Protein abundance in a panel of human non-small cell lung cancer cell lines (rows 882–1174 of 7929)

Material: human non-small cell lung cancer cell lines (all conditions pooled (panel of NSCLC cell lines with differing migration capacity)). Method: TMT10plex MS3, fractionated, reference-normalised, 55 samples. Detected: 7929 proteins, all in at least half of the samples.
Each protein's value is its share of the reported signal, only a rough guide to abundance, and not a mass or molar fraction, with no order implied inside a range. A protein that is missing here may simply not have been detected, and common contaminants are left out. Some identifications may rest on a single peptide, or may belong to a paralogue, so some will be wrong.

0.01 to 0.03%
symbol,name
ABCF2,ATP-binding cassette sub-family F member 2
ACAA1,"3-ketoacyl-CoA thiolase, peroxisomal"
ACACA,Acetyl-CoA carboxylase 1
ACBD3,Golgi resident protein GCP60
ACOT9,"Acyl-coenzyme A thioesterase 9, mitochondrial"
ACP1,Low molecular weight phosphotyrosine protein phosphatase
ACTL6A,Actin-like protein 6A
ACTR1A,Alpha-centractin
AFDN,Afadin
AGFG1,Arf-GAP domain and FG repeat-containing protein 1
AGPS,"Alkyldihydroxyacetonephosphate synthase, peroxisomal"
AGR3,Anterior gradient protein 3
AIMP1,Aminoacyl tRNA synthase complex-interacting multifunctional protein 1
AIMP2,Aminoacyl tRNA synthase complex-interacting multifunctional protein 2
AIP,AH receptor-interacting protein
AK4,"Adenylate kinase 4, mitochondrial"
ALDH1B1,"Aldehyde dehydrogenase X, mitochondrial"
ALDOC,Fructose-bisphosphate aldolase C
ALYREF,THO complex subunit 4
AP2A2,AP-2 complex subunit alpha-2
AP3M1,AP-3 complex subunit mu-1
ARHGEF2,Rho guanine nucleotide exchange factor 2
ARPC1A,Actin-related protein 2/3 complex subunit 1A
ARPC4,Actin-related protein 2/3 complex subunit 4
ATAD3A,ATPase family AAA domain-containing protein 3A
ATG3,Ubiquitin-like-conjugating enzyme ATG3
ATOX1,Copper transport protein ATOX1
BAG2,BAG family molecular chaperone regulator 2
BAIAP2,BAR/IMD domain-containing adapter protein 2
BANF1,Barrier-to-autointegration factor
BCLAF1,Bcl-2-associated transcription factor 1
BPNT1,"3'(2'),5'-bisphosphate nucleotidase 1"
BSG,Basigin
BZW2,eIF5-mimic protein 1
CAMK2D,Calcium/calmodulin-dependent protein kinase type II subunit delta
CARS1,"Cysteine--tRNA ligase, cytoplasmic"
CAST,Calpastatin
CAT,Catalase
CBX5,Chromobox protein homolog 5
CD44,CD44 antigen
CDC73,Parafibromin
CES1,Liver carboxylesterase 1
CGN,Cingulin
CHD4,Chromodomain-helicase-DNA-binding protein 4
CHERP,Calcium homeostasis endoplasmic reticulum protein
CHMP1A,Charged multivesicular body protein 1a
CHMP1B,Charged multivesicular body protein 1b
CLPX,"ATP-dependent clpX-like chaperone, mitochondrial"
CNOT1,CCR4-NOT transcription complex subunit 1
CNP,"2',3'-cyclic-nucleotide 3'-phosphodiesterase"
COLGALT1,Procollagen galactosyltransferase 1
COPS5,COP9 signalosome complex subunit 5
COPS6,COP9 signalosome complex subunit 6
COX4I1,"Cytochrome c oxidase subunit 4 isoform 1, mitochondrial"
COX5A,"Cytochrome c oxidase subunit 5A, mitochondrial"
CPSF6,Cleavage and polyadenylation specificity factor subunit 6
CRYBG1,Beta/gamma crystallin domain-containing protein 1
CRYZ,Quinone oxidoreductase
CTBP2,C-terminal-binding protein 2
CTSC,Dipeptidyl peptidase 1
CTSL,Procathepsin L
CUL3,Cullin-3
CUL4B,Cullin-4B
CUL5,Cullin-5
DBI,Acyl-CoA-binding protein
DDAH2,Putative hydrolase DDAH2
DDTL,D-dopachrome decarboxylase-like protein
DDX18,ATP-dependent RNA helicase DDX18
DDX6,Probable ATP-dependent RNA helicase DDX6
DHRS4,Dehydrogenase/reductase SDR family member 4
DIDO1,Death-inducer obliterator 1
DNAJC19,Mitochondrial import inner membrane translocase subunit TIM14
DRG1,Developmentally-regulated GTP-binding protein 1
ECI2,Enoyl-CoA delta isomerase 2
EFHD2,EF-hand domain-containing protein D2
EIF2B3,Translation initiation factor eIF2B subunit gamma
EIF3J,Eukaryotic translation initiation factor 3 subunit J
EIF4B,Eukaryotic translation initiation factor 4B
EML2,Echinoderm microtubule-associated protein-like 2
ENAH,Protein enabled homolog
EXOC7,Exocyst complex component 7
EXOSC6,Exosome complex component MTR3
FAM120A,Constitutive coactivator of PPAR-gamma-like protein 1
FAU,Ubiquitin-like FUBI-ribosomal protein eS30 fusion protein
FBL,rRNA 2'-O-methyltransferase fibrillarin
FIP1L1,Pre-mRNA 3'-end-processing factor FIP1
FKBP1A,Peptidyl-prolyl cis-trans isomerase FKBP1A
FKBP3,Peptidyl-prolyl cis-trans isomerase FKBP3
FKBP5,Peptidyl-prolyl cis-trans isomerase FKBP5
FN1,Fibronectin
FOXK1,Forkhead box protein K1
GAA,Lysosomal alpha-glucosidase
GBE1,"1,4-alpha-glucan-branching enzyme"
GCLC,Glutamate--cysteine ligase catalytic subunit
GDI1,Rab GDP dissociation inhibitor alpha
GGH,Gamma-glutamyl hydrolase
GNAI2,Guanine nucleotide-binding protein G(i) subunit alpha-2
GNPDA1,Glucosamine-6-phosphate deaminase 1
GRPEL1,"GrpE protein homolog 1, mitochondrial"
HDAC2,Histone deacetylase 2
HEBP1,Heme-binding protein 1
HEBP2,Heme-binding protein 2
HINT1,Adenosine 5'-monophosphoramidase HINT1
HNRNPH3,Heterogeneous nuclear ribonucleoprotein H3
HSPA2,Heat shock-related 70 kDa protein 2
HTATIP2,Protein HTATIP2
IGF2BP1,Insulin-like growth factor 2 mRNA-binding protein 1
IGF2BP2,Insulin-like growth factor 2 mRNA-binding protein 2
IGF2R,Cation-independent mannose-6-phosphate receptor
IK,Protein Red
IL18,Interleukin-18
IPO9,Importin-9
ISCU,Iron-sulfur cluster assembly enzyme ISCU
ISOC1,Isochorismatase domain-containing protein 1
IST1,IST1 homolog
KDM1A,Lysine-specific histone demethylase 1A
KIF2A,Kinesin-like protein KIF2A
KLC2,Kinesin light chain 2
LAMA5,Laminin subunit alpha-5
LAMC1,Laminin subunit gamma-1
LGALS3,Galectin-3
LIMCH1,LIM and calponin homology domains-containing protein 1
LPP,Lipoma-preferred partner
LUC7L3,Luc7-like protein 3
LYPLA2,Acyl-protein thioesterase 2
MARCKS,Myristoylated alanine-rich C-kinase substrate
MARS1,"Methionine--tRNA ligase, cytoplasmic"
MCTS1,Malignant T-cell-amplified sequence 1
MDH1,"Malate dehydrogenase, cytoplasmic"
ME2,"NAD-dependent malic enzyme, mitochondrial"
MIX23,Protein MIX23
MOV10,Helicase MOV-10
MPRIP,Myosin phosphatase Rho-interacting protein
MRE11,Double-strand break repair protein MRE11
MRPL11,Large ribosomal subunit protein uL11m
MRPL12,Large ribosomal subunit protein bL12m
MRPS22,Small ribosomal subunit protein mS22
MRPS31,Small ribosomal subunit protein mS31
MSH2,DNA mismatch repair protein Msh2
MSH6,DNA mismatch repair protein Msh6
MTREX,Exosome RNA helicase MTR4
MYO18A,Unconventional myosin-XVIIIa
NAA50,N-alpha-acetyltransferase 50
NAPG,Gamma-soluble NSF attachment protein
NAT10,RNA cytidine acetyltransferase
NCAPD2,Condensin complex subunit 1
NDUFV1,"NADH dehydrogenase [ubiquinone] flavoprotein 1, mitochondrial"
NFKB1,Nuclear factor NF-kappa-B p105 subunit
NHERF1,Na(+)/H(+) exchange regulatory cofactor NHE-RF1
NMT1,Glycylpeptide N-tetradecanoyltransferase 1
NNT,"NAD(P) transhydrogenase, mitochondrial"
NOLC1,Nucleolar and coiled-body phosphoprotein 1
NOMO2,BOS complex subunit NOMO2
NOP2,28S rRNA (cytosine(4447)-C(5))-methyltransferase
NUCB1,Nucleobindin-1
NUP155,Nuclear pore complex protein Nup155
NUP50,Nuclear pore complex protein Nup50
NUP54,Nucleoporin p54
NUTF2,Nuclear transport factor 2
NXF1,Nuclear RNA export factor 1
OGA,Protein O-GlcNAcase
OSBP,Oxysterol-binding protein 1
P4HA1,Prolyl 4-hydroxylase subunit alpha-1
PAFAH1B3,Platelet-activating factor acetylhydrolase IB subunit alpha1
PAPSS1,Bifunctional 3'-phosphoadenosine 5'-phosphosulfate synthase 1
PAPSS2,Bifunctional 3'-phosphoadenosine 5'-phosphosulfate synthase 2
PC,"Pyruvate carboxylase, mitochondrial"
PCK2,"Phosphoenolpyruvate carboxykinase [GTP], mitochondrial"
PCMT1,Protein-L-isoaspartate(D-aspartate) O-methyltransferase
PDCD10,Programmed cell death protein 10
PDCD6,Programmed cell death protein 6
PDIA5,Protein disulfide-isomerase A5
PDLIM7,PDZ and LIM domain protein 7
PDS5A,Sister chromatid cohesion protein PDS5 homolog A
PFAS,Phosphoribosylformylglycinamidine synthase
PFDN2,Prefoldin subunit 2
PFKL,"ATP-dependent 6-phosphofructokinase, liver type"
PGM2,Phosphopentomutase
PITPNB,Phosphatidylinositol transfer protein beta isoform
PKN2,Serine/threonine-protein kinase N2
PKP3,Plakophilin-3
PMPCA,Mitochondrial-processing peptidase subunit alpha
PMVK,Phosphomevalonate kinase
POLR2A,DNA-directed RNA polymerase II subunit RPB1
PPAT,Amidophosphoribosyltransferase
PPID,Peptidyl-prolyl cis-trans isomerase D
PPIH,Peptidyl-prolyl cis-trans isomerase H
PPM1G,Protein phosphatase 1G
PPP5C,Serine/threonine-protein phosphatase 5
PRPF3,U4/U6 small nuclear ribonucleoprotein Prp3
PRPF31,U4/U6 small nuclear ribonucleoprotein Prp31
PRPF4,U4/U6 small nuclear ribonucleoprotein Prp4
PRPF6,Pre-mRNA-processing factor 6
PRPSAP2,Phosphoribosyl pyrophosphate synthase-associated protein 2
PSMA2,Proteasome subunit alpha type-2
PSMC1,26S proteasome regulatory subunit 4
PSMD6,26S proteasome non-ATPase regulatory subunit 6
PSMD7,26S proteasome non-ATPase regulatory subunit 7
PSMD8,26S proteasome non-ATPase regulatory subunit 8
PSMD9,26S proteasome non-ATPase regulatory subunit 9
PSPC1,Paraspeckle component 1
PTK2,Focal adhesion kinase 1
PURA,Transcriptional activator protein Pur-alpha
PYCR2,Pyrroline-5-carboxylate reductase 2
RAB2B,Ras-related protein Rab-2B
RAB3GAP2,Rab3 GTPase-activating protein non-catalytic subunit
RAB6A,Ras-related protein Rab-6A
RAI14,Ankycorbin
RAP1GDS1,Rap1 GTPase-GDP dissociation stimulator 1
RBM17,Splicing factor 45
RBM22,Pre-mRNA-splicing factor RBM22
RBM26,RNA-binding protein 26
RCC1,Regulator of chromosome condensation
RMDN1,Regulator of microtubule dynamics protein 1
RNF213,E3 ubiquitin-protein ligase RNF213
RPL22,Large ribosomal subunit protein eL22
RPL29,Large ribosomal subunit protein eL29
RPL34,Large ribosomal subunit protein eL34
RPL6,Large ribosomal subunit protein eL6
RPS14,Small ribosomal subunit protein uS11
RPS17,Small ribosomal subunit protein eS17
RPS27L,Ribosomal protein eS27-like
SART3,"Spliceosome associated factor 3, U4/U6 recycling protein"
SCFD1,Sec1 family domain-containing protein 1
SERBP1,SERPINE1 mRNA-binding protein 1
SERPINB5,Serpin B5
SF3B6,Splicing factor 3B subunit 6
SGTA,Small glutamine-rich tetratricopeptide repeat-containing protein alpha
SH3KBP1,SH3 domain-containing kinase-binding protein 1
SLC25A13,"Electrogenic aspartate/glutamate antiporter SLC25A13, mitochondrial"
SLC25A3,Solute carrier family 25 member 3
SLC3A2,Amino acid transporter heavy chain SLC3A2
SLTM,SAFB-like transcription modulator
SMARCA5,SWI/SNF-related matrix-associated actin-dependent regulator of chromatin subfamily A member 5
SNRPF,Small nuclear ribonucleoprotein F
SNW1,SNW domain-containing protein 1
SNX12,Sorting nexin-12
SPATS2L,SPATS2-like protein
SPR,Sepiapterin reductase
SQSTM1,Sequestosome-1
SRM,Spermidine synthase
SRP72,Signal recognition particle subunit SRP72
SRSF9,Serine/arginine-rich splicing factor 9
STAMBP,STAM-binding protein
STAT3,Signal transducer and activator of transcription 3
STAU1,Double-stranded RNA-binding protein Staufen homolog 1
STMN1,Stathmin
STOML2,"Stomatin-like protein 2, mitochondrial"
STUB1,E3 ubiquitin-protein ligase CHIP
SUCLA2,"Succinate--CoA ligase [ADP-forming] subunit beta, mitochondrial"
SUCLG1,"Succinate--CoA ligase [ADP/GDP-forming] subunit alpha, mitochondrial"
SUGT1,Protein SGT1 homolog
SUMF2,Inactive C-alpha-formylglycine-generating enzyme 2
SUMO1,Small ubiquitin-related modifier 1
SUPT6H,Transcription elongation factor SPT6
SVIL,Supervillin
TBCB,Tubulin-folding cofactor B
TGFBI,Transforming growth factor-beta-induced protein ig-h3
THRAP3,Thyroid hormone receptor-associated protein 3
THUMPD1,THUMP domain-containing protein 1
TIMM9,Mitochondrial import inner membrane translocase subunit Tim9
TIPRL,TIP41-like protein
TKFC,Triokinase/FMN cyclase
TMED10,Transmembrane emp24 domain-containing protein 10
TMED4,Transmembrane emp24 domain-containing protein 4
TMEM263,Transmembrane protein 263
TNC,Tenascin
TOP2B,DNA topoisomerase 2-beta
TP53BP1,TP53-binding protein 1
TP53I3,Quinone oxidoreductase PIG3
TPP2,Tripeptidyl-peptidase 2
TRIM25,E3 ubiquitin/ISG15 ligase TRIM25
TWF1,Twinfilin-1
U2SURP,U2 snRNP-associated SURP motif-containing protein
UBE2L3,Ubiquitin-conjugating enzyme E2 L3
UBE2M,NEDD8-conjugating enzyme Ubc12
UBE2O,(E3-independent) E2 ubiquitin-conjugating enzyme
UCHL5,Ubiquitin carboxyl-terminal hydrolase isozyme L5
UFD1,Ubiquitin recognition factor in ER-associated degradation protein 1
UMPS,Uridine 5'-monophosphate synthase
UPP1,Uridine phosphorylase 1
UQCRFS1P1,Putative cytochrome b-c1 complex subunit Rieske-like protein 1
USP15,Ubiquitin carboxyl-terminal hydrolase 15
USP9Y,Ubiquitin carboxyl-terminal hydrolase 9Y
UTRN,Utrophin
VPS13C,Intermembrane lipid transfer protein VPS13C
VPS29,Vacuolar protein sorting-associated protein 29
VPS35,Vacuolar protein sorting-associated protein 35
WNK1,Serine/threonine-protein kinase WNK1
XPNPEP1,Xaa-Pro aminopeptidase 1
XPO7,Exportin-7
YLPM1,YLP motif-containing protein 1
ZPR1,Zinc finger protein ZPR1